## Trypanosoma cruzi Phosphodiesterase (C4B63_26g201)

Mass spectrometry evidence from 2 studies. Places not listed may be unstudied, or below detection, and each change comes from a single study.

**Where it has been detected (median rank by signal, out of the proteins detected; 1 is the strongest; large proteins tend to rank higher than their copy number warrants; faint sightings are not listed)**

  cultured cells (Trypanosoma cruzi with Rattus norvegicus) — rank 480 of 3100 (1 study)
  cultured cells — rank 680 of 3200 (1 study)
  trypomastigotes — rank 800 of 2300 (1 study)

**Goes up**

  Trypanosoma cruzi Sylvio X10 metacyclic trypomastigotes purified from culture vs Trypanosoma cruzi Sylvio X10 epimastigotes from axenic culture | metacyclic trypomastigotes vs epimastigotes | 6.4-fold (n=4)
  Trypanosoma cruzi Sylvio X10 cell culture-derived trypomastigotes from infected H9-C2 cardiomyocyte cultures vs Trypanosoma cruzi Sylvio X10 epimastigotes from axenic culture | cell-derived trypomastigotes vs epimastigotes | 3.9-fold (n=4)